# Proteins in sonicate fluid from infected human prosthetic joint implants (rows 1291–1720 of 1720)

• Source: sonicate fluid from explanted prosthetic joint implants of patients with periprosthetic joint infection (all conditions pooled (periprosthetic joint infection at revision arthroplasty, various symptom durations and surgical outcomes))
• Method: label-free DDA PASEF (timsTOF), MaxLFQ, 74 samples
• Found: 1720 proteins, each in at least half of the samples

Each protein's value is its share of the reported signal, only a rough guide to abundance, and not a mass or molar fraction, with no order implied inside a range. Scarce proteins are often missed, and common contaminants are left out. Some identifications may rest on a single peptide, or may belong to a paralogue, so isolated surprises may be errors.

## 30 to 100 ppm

| Gene | Protein id | Protein name |
| --- | --- | --- |
| ABCB6 | Q9NP58 | ATP-binding cassette sub-family B member 6 |
| ABCE1 | P61221 | ATP-binding cassette sub-family E member 1 |
| ABHD10 | Q9NUJ1 | Palmitoyl-protein thioesterase ABHD10, mitochondrial |
| ACAA1 | P09110 | 3-ketoacyl-CoA thiolase, peroxisomal |
| ACAP2 | Q15057 | Arf-GAP with coiled-coil, ANK repeat and PH domain-containing protein 2 |
| ACAT2 | Q9BWD1 | Acetyl-CoA acetyltransferase, cytosolic |
| ACO1 | P21399 | Cytoplasmic aconitate hydratase |
| ACP5 | P13686 | Tartrate-resistant acid phosphatase type 5 |
| ACTC1 | P68032 | Actin, alpha cardiac muscle 1 |
| ADAR | P55265 | Double-stranded RNA-specific adenosine deaminase |
| ADGRG3 | Q86Y34 | Adhesion G protein-coupled receptor G3 |
| ADH1B | P00325 | All-trans-retinol dehydrogenase [NAD(+)] ADH1B |
| ADPGK | Q9BRR6 | ADP-dependent glucokinase |
| ADRM1 | Q16186 | Proteasomal ubiquitin receptor ADRM1 |
| AHCYL1 | O43865 | S-adenosylhomocysteine hydrolase-like protein 1 |
| AHSA1 | O95433 | Activator of 90 kDa heat shock protein ATPase homolog 1 |
| AIFM1 | O95831 | Apoptosis-inducing factor 1, mitochondrial |
| AIMP2 | Q13155 | Aminoacyl tRNA synthase complex-interacting multifunctional protein 2 |
| ALDH3B1 | P43353 | Aldehyde dehydrogenase family 3 member B1 |
| ALDH4A1 | P30038 | Delta-1-pyrroline-5-carboxylate dehydrogenase, mitochondrial |
| ANKRD13A | Q8IZ07 | Ankyrin repeat domain-containing protein 13A |
| ANKRD44 | Q8N8A2 | Serine/threonine-protein phosphatase 6 regulatory ankyrin repeat subunit B |
| AOC3 | Q16853 | Amine oxidase [copper-containing] 3 |
| AP1G1 | O43747 | AP-1 complex subunit gamma-1 |
| AP3D1 | O14617 | AP-3 complex subunit delta-1 |
| AP3M1 | Q9Y2T2 | AP-3 complex subunit mu-1 |
| APAF1 | O14727 | Apoptotic protease-activating factor 1 |
| APOBR | Q0VD83 | Apolipoprotein B receptor |
| APOC2 | P02655 | Apolipoprotein C-II |
| ARF5 | P84085 | ADP-ribosylation factor 5 |
| ARG1 | P05089 | Arginase-1 |
| ARHGEF1 | Q92888 | Rho guanine nucleotide exchange factor 1 |
| ARHGEF2 | Q92974 | Rho guanine nucleotide exchange factor 2 |
| ARL8A | Q96BM9 | ADP-ribosylation factor-like protein 8A |
| ARRB1 | P49407 | Beta-arrestin-1 |
| ATP6V0A1 | Q93050 | V-type proton ATPase 116 kDa subunit a 1 |
| ATP6V0D1 | P61421 | V-type proton ATPase subunit d 1 |
| ATRN | O75882 | Attractin |
| BAX | Q07812 | Apoptosis regulator BAX |
| BLMH | Q13867 | Bleomycin hydrolase |
| BNIP2 | Q12982 | BCL2/adenovirus E1B 19 kDa protein-interacting protein 2 |
| BRI3BP | Q8WY22 | BRI3-binding protein |
| BTK | Q06187 | Tyrosine-protein kinase BTK |
| C1QBP | Q07021 | Complement component 1 Q subcomponent-binding protein, mitochondrial |
| CA4 | P22748 | Carbonic anhydrase 4 |
| CAB39 | Q9Y376 | Calcium-binding protein 39 |
| CALU | O43852 | Calumenin |
| CAMK2D | Q13557 | Calcium/calmodulin-dependent protein kinase type II subunit delta |
| CCS | O14618 | Copper chaperone for superoxide dismutase |
| CD109 | Q6YHK3 | CD109 antigen |
| CD74 | P04233 | HLA class II histocompatibility antigen gamma chain |
| CDS2 | O95674 | Phosphatidate cytidylyltransferase 2 |
| CES1 | P23141 | Liver carboxylesterase 1 |
| CFHR2 | P36980 | Complement factor H-related protein 2 |
| CFHR5 | Q9BXR6 | Complement factor H-related protein 5 |
| CHMP2A | O43633 | Charged multivesicular body protein 2a |
| CLINT1 | Q14677 | Clathrin interactor 1 |
| CLTA | P09496 | Clathrin light chain A |
| CNPY2 | Q9Y2B0 | Protein canopy homolog 2 |
| COASY | Q13057 | Bifunctional coenzyme A synthase |
| COL4A1 | P02462 | Collagen alpha-1(IV) chain |
| COL4A2 | P08572 | Collagen alpha-2(IV) chain |
| COPG2 | Q9UBF2 | Coatomer subunit gamma-2 |
| COPS2 | P61201 | COP9 signalosome complex subunit 2 |
| COPS5 | Q92905 | COP9 signalosome complex subunit 5 |
| COX6B1 | P14854 | Cytochrome c oxidase subunit 6B1 |
| CPN1 | P15169 | Carboxypeptidase N catalytic chain |
| CPT1A | P50416 | Carnitine O-palmitoyltransferase 1, liver isoform |
| CSNK2A1 | P68400 | Casein kinase II subunit alpha |
| CTPS1 | P17812 | CTP synthase 1 |
| CTSA | P10619 | Lysosomal protective protein |
| CTSS | P25774 | Cathepsin S |
| CUL2 | Q13617 | Cullin-2 |
| CUL3 | Q13618 | Cullin-3 |
| CYB5R1 | Q9UHQ9 | NADH-cytochrome b5 reductase 1 |
| CYBC1 | Q9BQA9 | Cytochrome b-245 chaperone 1 |
| CYFIP2 | Q96F07 | Cytoplasmic FMR1-interacting protein 2 |
| CYP27A1 | Q02318 | Sterol 26-hydroxylase, mitochondrial |
| DAD1 | P61803 | Dolichyl-diphosphooligosaccharide--protein glycosyltransferase subunit DAD1 |
| DAZAP1 | Q96EP5 | DAZ-associated protein 1 |
| DBI | P07108 | Acyl-CoA-binding protein |
| DCPS | Q96C86 | m7GpppX diphosphatase |
| DCTN1 | Q14203 | Dynactin subunit 1 |
| DCUN1D1 | Q96GG9 | DCN1-like protein 1 |
| DCXR | Q7Z4W1 | L-xylulose reductase |
| DDX1 | Q92499 | ATP-dependent RNA helicase DDX1 |
| DDX46 | Q7L014 | Probable ATP-dependent RNA helicase DDX46 |
| DDX5 | P17844 | Probable ATP-dependent RNA helicase DDX5 |
| DDX6 | P26196 | Probable ATP-dependent RNA helicase DDX6 |
| DEF6 | Q9H4E7 | Differentially expressed in FDCP 6 homolog |
| DERA | Q9Y315 | Deoxyribose-phosphate aldolase |
| DGKA | P23743 | Diacylglycerol kinase alpha |
| DKC1 | O60832 | H/ACA ribonucleoprotein complex subunit DKC1 |
| DLD | P09622 | Dihydrolipoyl dehydrogenase, mitochondrial |
| DNAJA1 | P31689 | DnaJ homolog subfamily A member 1 |
| DNAJA2 | O60884 | DnaJ homolog subfamily A member 2 |
| DNAJC3 | Q13217 | DnaJ homolog subfamily C member 3 |
| DNAJC5 | Q9H3Z4 | DnaJ homolog subfamily C member 5 |
| DNM1L | O00429 | Dynamin-1-like protein |
| DOCK11 | Q5JSL3 | Dedicator of cytokinesis protein 11 |
| DPM1 | O60762 | Dolichol-phosphate mannosyltransferase subunit 1 |
| DTYMK | P23919 | Thymidylate kinase |
| DYNLT1 | P63172 | Dynein light chain Tctex-type 1 |
| ECH1 | Q13011 | Delta(3,5)-Delta(2,4)-dienoyl-CoA isomerase, mitochondrial |
| EFEMP2 | O95967 | EGF-containing fibulin-like extracellular matrix protein 2 |
| EIF2AK2 | P19525 | Interferon-induced, double-stranded RNA-activated protein kinase |
| EIF2S2 | P20042 | Eukaryotic translation initiation factor 2 subunit 2 |
| EIF3E | P60228 | Eukaryotic translation initiation factor 3 subunit E |
| EIF3I | Q13347 | Eukaryotic translation initiation factor 3 subunit I |
| EIF4G2 | P78344 | Eukaryotic translation initiation factor 4 gamma 2 |
| EIF6 | P56537 | Eukaryotic translation initiation factor 6 |
| EMILIN1 | Q9Y6C2 | EMILIN-1 |
| EML4 | Q9HC35 | Echinoderm microtubule-associated protein-like 4 |
| EPB41L2 | O43491 | Band 4.1-like protein 2 |
| EPB41L3 | Q9Y2J2 | Band 4.1-like protein 3 |
| ERAP1 | Q9NZ08 | Endoplasmic reticulum aminopeptidase 1 |
| ETF1 | P62495 | Eukaryotic peptide chain release factor subunit 1 |
| ETHE1 | O95571 | Persulfide dioxygenase ETHE1, mitochondrial |
| EWSR1 | Q01844 | RNA-binding protein EWS |
| FAM120A | Q9NZB2 | Constitutive coactivator of PPAR-gamma-like protein 1 |
| FARSB | Q9NSD9 | Phenylalanine--tRNA ligase beta subunit |
| FBLN2 | P98095 | Fibulin-2 |
| FBLN5 | Q9UBX5 | Fibulin-5 |
| FCGRT | P55899 | IgG receptor FcRn large subunit p51 |
| FDPS | P14324 | Farnesyl pyrophosphate synthase |
| FERMT2 | Q96AC1 | Fermitin family homolog 2 |
| FES | P07332 | Tyrosine-protein kinase Fes/Fps |
| FH | P07954 | Fumarate hydratase, mitochondrial |
| FHL1 | Q13642 | Four and a half LIM domains protein 1 |
| FKBP15 | Q5T1M5 | FK506-binding protein 15 |
| FKBP4 | Q02790 | Peptidyl-prolyl cis-trans isomerase FKBP4 |
| FKBP5 | Q13451 | Peptidyl-prolyl cis-trans isomerase FKBP5 |
| FN3KRP | Q9HA64 | Ketosamine-3-kinase |
| FUS | P35637 | RNA-binding protein FUS |
| GABARAPL2 | P60520 | Gamma-aminobutyric acid receptor-associated protein-like 2 |
| GALK1 | P51570 | Galactokinase |
| GAPVD1 | Q14C86 | GTPase-activating protein and VPS9 domain-containing protein 1 |
| GART | P22102 | Trifunctional purine biosynthetic protein adenosine-3 |
| GBP1 | P32455 | Guanylate-binding protein 1 |
| GFPT1 | Q06210 | Glutamine--fructose-6-phosphate aminotransferase [isomerizing] 1 |
| GGCT | O75223 | Gamma-glutamylcyclotransferase |
| GGH | Q92820 | Gamma-glutamyl hydrolase |
| GIMAP4 | Q9NUV9 | GTPase IMAP family member 4 |
| GIT2 | Q14161 | ARF GTPase-activating protein GIT2 |
| GLOD4 | Q9HC38 | Glyoxalase domain-containing protein 4 |
| GLYR1 | Q49A26 | Cytokine-like nuclear factor N-PAC |
| GM2A | P17900 | Ganglioside GM2 activator |
| GMIP | Q9P107 | GEM-interacting protein |
| GMPPA | Q96IJ6 | Mannose-1-phosphate guanylyltransferase regulatory subunit alpha |
| GMPR | P36959 | GMP reductase 1 |
| GNA13 | Q14344 | Guanine nucleotide-binding protein subunit alpha-13 |
| GNA14 | O95837 | Guanine nucleotide-binding protein subunit alpha-14 |
| GNAQ | P50148 | Guanine nucleotide-binding protein G(q) subunit alpha |
| GNB4 | Q9HAV0 | Guanine nucleotide-binding protein subunit beta-4 |
| GNS | P15586 | N-acetylglucosamine-6-sulfatase |
| GRK6 | P43250 | G protein-coupled receptor kinase 6 |
| GSS | P48637 | Glutathione synthetase |
| GSTK1 | Q9Y2Q3 | Glutathione S-transferase kappa 1 |
| GTPBP1 | O00178 | GTP-binding protein 1 |
| GUSB | P08236 | Beta-glucuronidase |
| H6PD | O95479 | GDH/6PGL endoplasmic bifunctional protein |
| HCFC1 | P51610 | Host cell factor 1 |
| HCLS1 | P14317 | Hematopoietic lineage cell-specific protein |
| HDLBP | Q00341 | Vigilin |
| HEXB | P07686 | Beta-hexosaminidase subunit beta |
| HK2 | P52789 | Hexokinase-2 |
| HMOX1 | P09601 | Heme oxygenase 1 |
| HNMT | P50135 | Histamine N-methyltransferase |
| HNRNPA0 | Q13151 | Heterogeneous nuclear ribonucleoprotein A0 |
| HUWE1 | Q7Z6Z7 | E3 ubiquitin-protein ligase HUWE1 |
| IFI35 | P80217 | Interferon-induced 35 kDa protein |
| IGF2R | P11717 | Cation-independent mannose-6-phosphate receptor |
| IGHV2-26 | A0A0B4J1V2 | Immunoglobulin heavy variable 2-26 |
| IGLL1 | P15814 | Immunoglobulin lambda-like polypeptide 1 |
| IL18 | Q14116 | Interleukin-18 |
| IL1RN | P18510 | Interleukin-1 receptor antagonist protein |
| IMPDH1 | P20839 | Inosine-5'-monophosphate dehydrogenase 1 |
| IPO5 | O00410 | Importin-5 |
| IPO9 | Q96P70 | Importin-9 |
| IRAK3 | Q9Y616 | Interleukin-1 receptor-associated kinase 3 |
| ISG15 | P05161 | Ubiquitin-like protein ISG15 |
| IST1 | P53990 | IST1 homolog |
| ITGA2B | P08514 | Integrin alpha-IIb |
| ITGB3 | P05106 | Integrin beta-3 |
| KARS1 | Q15046 | Lysine--tRNA ligase |
| KEL | P23276 | Kell blood group glycoprotein |
| KLC1 | Q07866 | Kinesin light chain 1 |
| KRAS | P01116 | GTPase KRas |
| LAMC1 | P11047 | Laminin subunit gamma-1 |
| LANCL1 | O43813 | Glutathione S-transferase LANCL1 |
| LILRA3 | Q8N6C8 | Leukocyte immunoglobulin-like receptor subfamily A member 3 |
| LIMS1 | P48059 | LIM and senescent cell antigen-like-containing domain protein 1 |
| LONP1 | P36776 | Lon protease homolog, mitochondrial |
| LRPPRC | P42704 | Leucine-rich PPR motif-containing protein, mitochondrial |
| LRRC59 | Q96AG4 | Leucine-rich repeat-containing protein 59 |
| LRRK2 | Q5S007 | Leucine-rich repeat serine/threonine-protein kinase 2 |
| LSM2 | Q9Y333 | U6 snRNA-associated Sm-like protein LSm2 |
| LYN | P07948 | Tyrosine-protein kinase Lyn |
| M6PR | P20645 | Cation-dependent mannose-6-phosphate receptor |
| MAGOHB | Q96A72 | Protein mago nashi homolog 2 |
| MAN1A1 | P33908 | Mannosyl-oligosaccharide 1,2-alpha-mannosidase IA |
| MAP1S | Q66K74 | Microtubule-associated protein 1S |
| MAP2K2 | P36507 | Dual specificity mitogen-activated protein kinase kinase 2 |
| MAPKAPK2 | P49137 | MAP kinase-activated protein kinase 2 |
| MAPKAPK3 | Q16644 | MAP kinase-activated protein kinase 3 |
| MARCO | Q9UEW3 | Macrophage receptor MARCO |
| MARS1 | P56192 | Methionine--tRNA ligase, cytoplasmic |
| MEMO1 | Q9Y316 | Protein MEMO1 |
| MGAT1 | P26572 | Alpha-1,3-mannosyl-glycoprotein 2-beta-N-acetylglucosaminyltransferase |
| MGLL | Q99685 | Monoglyceride lipase |
| MLEC | Q14165 | Malectin |
| MLKL | Q8NB16 | Mixed lineage kinase domain-like protein |
| MPDU1 | O75352 | Mannose-P-dolichol utilization defect 1 protein |
| MPST | P25325 | 3-mercaptopyruvate sulfurtransferase |
| MST1 | P26927 | Hepatocyte growth factor-like protein |
| MTCH2 | Q9Y6C9 | Mitochondrial carrier homolog 2 |
| MTDH | Q86UE4 | Protein LYRIC |
| MX1 | P20591 | Interferon-induced GTP-binding protein Mx1 |
| MYH10 | P35580 | Myosin-10 |
| MYO1C | O00159 | Unconventional myosin-Ic |
| MYO9B | Q13459 | Unconventional myosin-IXb |
| NAE1 | Q13564 | NEDD8-activating enzyme E1 regulatory subunit |
| NBEAL2 | Q6ZNJ1 | Neurobeachin-like protein 2 |
| NCEH1 | Q6PIU2 | Neutral cholesterol ester hydrolase 1 |
| NCLN | Q969V3 | BOS complex subunit NCLN |
| NCSTN | Q92542 | Nicastrin |
| NDUFA9 | Q16795 | NADH dehydrogenase [ubiquinone] 1 alpha subcomplex subunit 9, mitochondrial |
| NDUFS1 | P28331 | NADH-ubiquinone oxidoreductase 75 kDa subunit, mitochondrial |
| NDUFS3 | O75489 | NADH dehydrogenase [ubiquinone] iron-sulfur protein 3, mitochondrial |
| NECAP2 | Q9NVZ3 | Adaptin ear-binding coat-associated protein 2 |
| NEK7 | Q8TDX7 | Serine/threonine-protein kinase Nek7 |
| NIBAN2 | Q96TA1 | Protein Niban 2 |
| NIPSNAP3A | Q9UFN0 | Protein NipSnap homolog 3A |
| NMT1 | P30419 | Glycylpeptide N-tetradecanoyltransferase 1 |
| NOMO1 | Q15155 | BOS complex subunit NOMO1 |
| NOP58 | Q9Y2X3 | Nucleolar protein 58 |
| NPLOC4 | Q8TAT6 | Nuclear protein localization protein 4 homolog |
| NRBP1 | Q9UHY1 | Nuclear receptor-binding protein |
| NT5C2 | P49902 | Cytosolic purine 5'-nucleotidase |
| NUDT21 | O43809 | Cleavage and polyadenylation specificity factor subunit 5 |
| NUMA1 | Q14980 | Nuclear mitotic apparatus protein 1 |
| NUP210 | Q8TEM1 | Nuclear pore membrane glycoprotein 210 |
| OAF | Q86UD1 | Out at first protein homolog |
| OSBPL8 | Q9BZF1 | Oxysterol-binding protein-related protein 8 |
| PCYOX1 | Q9UHG3 | Prenylcysteine oxidase 1 |
| PDCD10 | Q9BUL8 | Programmed cell death protein 10 |
| PDHA1 | P08559 | Pyruvate dehydrogenase E1 component subunit alpha, somatic form, mitochondrial |
| PDLIM7 | Q9NR12 | PDZ and LIM domain protein 7 |
| PFKM | P08237 | ATP-dependent 6-phosphofructokinase, muscle type |
| PHB1 | P35232 | Prohibitin 1 |
| PHGDH | O43175 | D-3-phosphoglycerate dehydrogenase |
| PICALM | Q13492 | Phosphatidylinositol-binding clathrin assembly protein |
| PITPNA | Q00169 | Phosphatidylinositol transfer protein alpha isoform |
| PKN1 | Q16512 | Serine/threonine-protein kinase N1 |
| PLAA | Q9Y263 | Phospholipase A-2-activating protein |
| PLEKHO2 | Q8TD55 | Pleckstrin homology domain-containing family O member 2 |
| PLOD2 | O00469 | Procollagen-lysine,2-oxoglutarate 5-dioxygenase 2 |
| PML | P29590 | Protein PML |
| PMM2 | O15305 | Phosphomannomutase 2 |
| PPA1 | Q15181 | Inorganic pyrophosphatase |
| PPA2 | Q9H2U2 | Inorganic pyrophosphatase 2, mitochondrial |
| PPM1F | P49593 | Protein phosphatase 1F |
| PPP1R12A | O14974 | Protein phosphatase 1 regulatory subunit 12A |
| PPP1R7 | Q15435 | Protein phosphatase 1 regulatory subunit 7 |
| PPP3CA | Q08209 | Protein phosphatase 3 catalytic subunit alpha |
| PRCP | P42785 | Lysosomal Pro-X carboxypeptidase |
| PREP | P48147 | Prolyl endopeptidase |
| PRKAA1 | Q13131 | 5'-AMP-activated protein kinase catalytic subunit alpha-1 |
| PRPF19 | Q9UMS4 | Pre-mRNA-processing factor 19 |
| PRPF8 | Q6P2Q9 | Pre-mRNA-processing-splicing factor 8 |
| PSMB7 | Q99436 | Proteasome subunit beta type-7 |
| PSMB8 | P28062 | Proteasome subunit beta type-8 |
| PSMB9 | P28065 | Proteasome subunit beta type-9 |
| PSMD4 | P55036 | 26S proteasome non-ATPase regulatory subunit 4 |
| PSMD8 | P48556 | 26S proteasome non-ATPase regulatory subunit 8 |
| PSTPIP1 | O43586 | Proline-serine-threonine phosphatase-interacting protein 1 |
| PTK2B | Q14289 | Protein-tyrosine kinase 2-beta |
| PTPN11 | Q06124 | Tyrosine-protein phosphatase non-receptor type 11 |
| PTPRE | P23469 | Receptor-type tyrosine-protein phosphatase epsilon |
| PTPRJ | Q12913 | Receptor-type tyrosine-protein phosphatase eta |
| PUF60 | Q9UHX1 | Poly(U)-binding-splicing factor PUF60 |
| PXDN | Q92626 | Peroxidasin homolog |
| PYGB | P11216 | Glycogen phosphorylase, brain form |
| QARS1 | P47897 | Glutamine--tRNA ligase |
| RAB11FIP1 | Q6WKZ4 | Rab11 family-interacting protein 1 |
| RAB13 | P51153 | Ras-related protein Rab-13 |
| RAB24 | Q969Q5 | Ras-related protein Rab-24 |
| RAD23A | P54725 | UV excision repair protein RAD23 homolog A |
| RBM8A | Q9Y5S9 | RNA-binding protein 8A |
| RBX1 | P62877 | E3 ubiquitin-protein ligase RBX1 |
| RECQL | P46063 | ATP-dependent DNA helicase Q1 |
| RGS14 | O43566 | Regulator of G-protein signaling 14 |
| RIC8A | Q9NPQ8 | Chaperone Ric-8A |
| RNF123 | Q5XPI4 | E3 ubiquitin-protein ligase RNF123 |
| RO60 | P10155 | RNA-binding protein RO60 |
| ROCK1 | Q13464 | Rho-associated protein kinase 1 |
| RPA1 | P27694 | Replication protein A 70 kDa DNA-binding subunit |
| RPL19 | P84098 | Large ribosomal subunit protein eL19 |
| RPS15 | P62841 | Small ribosomal subunit protein uS19 |
| RPS19 | P39019 | Small ribosomal subunit protein eS19 |
| RPS26 | P62854 | Small ribosomal subunit protein eS26 |
| RRAGA | Q7L523 | Ras-related GTP-binding protein A |
| RSL1D1 | O76021 | Ribosomal L1 domain-containing protein 1 |
| RTCA | O00442 | RNA 3'-terminal phosphate cyclase |
| RTCB | Q9Y3I0 | RNA-splicing ligase RtcB homolog |
| SAE1 | Q9UBE0 | SUMO-activating enzyme subunit 1 |
| SAP18 | O00422 | Histone deacetylase complex subunit SAP18 |
| SCCPDH | Q8NBX0 | Saccharopine dehydrogenase-like oxidoreductase |
| SCFD1 | Q8WVM8 | Sec1 family domain-containing protein 1 |
| SDHB | P21912 | Succinate dehydrogenase [ubiquinone] iron-sulfur subunit, mitochondrial |
| SEC13 | P55735 | Protein SEC13 homolog |
| SEC24C | P53992 | Protein transport protein Sec24C |
| SEC61A1 | P61619 | Protein transport protein Sec61 subunit alpha isoform 1 |
| SEC61B | P60468 | Protein transport protein Sec61 subunit beta |
| SELENOP | P49908 | Selenoprotein P |
| SERBP1 | Q8NC51 | SERPINE1 mRNA-binding protein 1 |
| SFXN3 | Q9BWM7 | Sideroflexin-3 |
| SGPL1 | O95470 | Sphingosine-1-phosphate lyase 1 |
| SH3KBP1 | Q96B97 | SH3 domain-containing kinase-binding protein 1 |
| SLC25A20 | O43772 | Mitochondrial carnitine/acylcarnitine carrier protein |
| SLC29A1 | Q99808 | Equilibrative nucleoside transporter 1 |
| SLC3A2 | P08195 | Amino acid transporter heavy chain SLC3A2 |
| SMARCA5 | O60264 | SWI/SNF-related matrix-associated actin-dependent regulator of chromatin subfamily A member 5 |
| SMC1A | Q14683 | Structural maintenance of chromosomes protein 1A |
| SNRNP200 | O75643 | U5 small nuclear ribonucleoprotein 200 kDa helicase |
| SNRPB2 | P08579 | U2 small nuclear ribonucleoprotein B'' |
| SNRPD1 | P62314 | Small nuclear ribonucleoprotein Sm D1 |
| SNX5 | Q9Y5X3 | Sorting nexin-5 |
| SPON2 | Q9BUD6 | Spondin-2 |
| SRM | P19623 | Spermidine synthase |
| SRPRA | P08240 | Signal recognition particle receptor subunit alpha |
| SRPRB | Q9Y5M8 | Signal recognition particle receptor subunit beta |
| SRSF6 | Q13247 | Serine/arginine-rich splicing factor 6 |
| SSR4 | P51571 | Translocon-associated protein subunit delta |
| STBD1 | O95210 | Starch-binding domain-containing protein 1 |
| STEAP4 | Q687X5 | Metalloreductase STEAP4 |
| STING1 | Q86WV6 | Stimulator of interferon genes protein |
| STRAP | Q9Y3F4 | Serine-threonine kinase receptor-associated protein |
| STX7 | O15400 | Syntaxin-7 |
| SUCLA2 | Q9P2R7 | Succinate--CoA ligase [ADP-forming] subunit beta, mitochondrial |
| SULT1A3 | P0DMM9 | Sulfotransferase 1A3 |
| SULT1B1 | O43704 | Sulfotransferase 1B1 |
| SYNE1 | Q8NF91 | Nesprin-1 |
| TANGO2 | Q6ICL3 | Transport and Golgi organization protein 2 homolog |
| TAPBP | O15533 | Tapasin |
| TCN1 | P20061 | Transcobalamin-1 |
| TECR | Q9NZ01 | Very-long-chain enoyl-CoA reductase |
| TES | Q9UGI8 | Testin |
| THBS4 | P35443 | Thrombospondin-4 |
| TIMP2 | P16035 | Metalloproteinase inhibitor 2 |
| TIPRL | O75663 | TIP41-like protein |
| TM9SF2 | Q99805 | Transmembrane 9 superfamily member 2 |
| TMEM14C | Q9P0S9 | Transmembrane protein 14C |
| TMEM33 | P57088 | Transmembrane protein 33 |
| TMOD3 | Q9NYL9 | Tropomodulin-3 |
| TMPO | P42167 | Lamina-associated polypeptide 2, isoforms beta/gamma |
| TNPO1 | Q92973 | Transportin-1 |
| TNPO3 | Q9Y5L0 | Transportin-3 |
| TNS1 | Q9HBL0 | Tensin-1 |
| TOP1 | P11387 | DNA topoisomerase 1 |
| TOP2B | Q02880 | DNA topoisomerase 2-beta |
| TPM2 | P07951 | Tropomyosin beta chain |
| TPR | P12270 | Nucleoprotein TPR |
| TRAPPC5 | Q8IUR0 | Trafficking protein particle complex subunit 5 |
| TRIM21 | P19474 | E3 ubiquitin-protein ligase TRIM21 |
| TRIM25 | Q14258 | E3 ubiquitin/ISG15 ligase TRIM25 |
| TRIM28 | Q13263 | Transcription intermediary factor 1-beta |
| TSN | Q15631 | Translin |
| TXNDC12 | O95881 | Thioredoxin domain-containing protein 12 |
| TXNRD1 | Q16881 | Thioredoxin reductase 1, cytoplasmic |
| U2AF1 | Q01081 | Splicing factor U2AF 35 kDa subunit |
| UBA6 | A0AVT1 | Ubiquitin-like modifier-activating enzyme 6 |
| UBE2I | P63279 | SUMO-conjugating enzyme UBC9 |
| UBXN6 | Q9BZV1 | UBX domain-containing protein 6 |
| UCHL3 | P15374 | Ubiquitin carboxyl-terminal hydrolase isozyme L3 |
| UFC1 | Q9Y3C8 | Ubiquitin-fold modifier-conjugating enzyme 1 |
| UFL1 | O94874 | E3 UFM1-protein ligase 1 |
| VAMP3 | Q15836 | Vesicle-associated membrane protein 3 |
| VNN2 | O95498 | Pantetheine hydrolase VNN2 |
| VPS16 | Q9H269 | Vacuolar protein sorting-associated protein 16 homolog |
| VPS18 | Q9P253 | Vacuolar protein sorting-associated protein 18 homolog |
| VPS25 | Q9BRG1 | Vacuolar protein-sorting-associated protein 25 |
| VPS26C | O14972 | Vacuolar protein sorting-associated protein 26C |
| VRK1 | Q99986 | Serine/threonine-protein kinase VRK1 |
| WASHC4 | Q2M389 | WASH complex subunit 4 |
| WBP2 | Q969T9 | WW domain-binding protein 2 |
| WDFY1 | Q8IWB7 | WD repeat and FYVE domain-containing protein 1 |
| XPNPEP1 | Q9NQW7 | Xaa-Pro aminopeptidase 1 |
| YARS1 | P54577 | Tyrosine--tRNA ligase, cytoplasmic |
| ZC3HAV1 | Q7Z2W4 | Zinc finger CCCH-type antiviral protein 1 |
| ZMPSTE24 | O75844 | CAAX prenyl protease 1 homolog |

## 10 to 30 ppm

| Gene name | Accession | Name |
| --- | --- | --- |
| AKT1 | P31749 | RAC-alpha serine/threonine-protein kinase |
| APOL2 | Q9BQE5 | Apolipoprotein L2 |
| ARHGAP18 | Q8N392 | Rho GTPase-activating protein 18 |
| ARL1 | P40616 | ADP-ribosylation factor-like protein 1 |
| B4GALT1 | P15291 | Beta-1,4-galactosyltransferase 1 |
| CCDC80 | Q76M96 | Coiled-coil domain-containing protein 80 |
| CPT2 | P23786 | Carnitine O-palmitoyltransferase 2, mitochondrial |
| CTNNBL1 | Q8WYA6 | Beta-catenin-like protein 1 |
| CUL4A | Q13619 | Cullin-4A |
| CZIB | Q9NWV4 | CXXC motif containing zinc binding protein |
| G3BP1 | Q13283 | Ras GTPase-activating protein-binding protein 1 |
| GCN1 | Q92616 | Stalled ribosome sensor GCN1 |
| IARS2 | Q9NSE4 | Isoleucine--tRNA ligase, mitochondrial |
| ILVBL | A1L0T0 | 2-hydroxyacyl-CoA lyase 2 |
| KPNA6 | O60684 | Importin subunit alpha-7 |
| LSM8 | O95777 | U6 snRNA-associated Sm-like protein LSm8 |
| MAPRE2 | Q15555 | Microtubule-associated protein RP/EB family member 2 |
| MFAP4 | P55083 | Microfibril-associated glycoprotein 4 |
| NIT1 | Q86X76 | Deaminated glutathione amidase |
| NRP1 | O14786 | Neuropilin-1 |
| NUBP2 | Q9Y5Y2 | Cytosolic Fe-S cluster assembly factor NUBP2 |
| NUCB1 | Q02818 | Nucleobindin-1 |
| PIK3R1 | P27986 | Phosphatidylinositol 3-kinase regulatory subunit alpha |
| PLAUR | Q03405 | Urokinase plasminogen activator surface receptor |
| POTEI | P0CG38 | POTE ankyrin domain family member I |
| PPME1 | Q9Y570 | Protein phosphatase methylesterase 1 |
| PRMT1 | Q99873 | Protein arginine N-methyltransferase 1 |
| PRMT5 | O14744 | Protein arginine N-methyltransferase 5 |
| RNF213 | Q63HN8 | E3 ubiquitin-protein ligase RNF213 |
| SEC62 | Q99442 | Translocation protein SEC62 |
| SEPTIN5 | Q99719 | Septin-5 |
| SPON1 | Q9HCB6 | Spondin-1 |
| SRP54 | P61011 | Signal recognition particle subunit SRP54 |
| SRP72 | O76094 | Signal recognition particle subunit SRP72 |
| STOML2 | Q9UJZ1 | Stomatin-like protein 2, mitochondrial |
| STRN | O43815 | Striatin |
| USP47 | Q96K76 | Ubiquitin carboxyl-terminal hydrolase 47 |
| VPS13C | Q709C8 | Intermembrane lipid transfer protein VPS13C |
| VPS33A | Q96AX1 | Vacuolar protein sorting-associated protein 33A |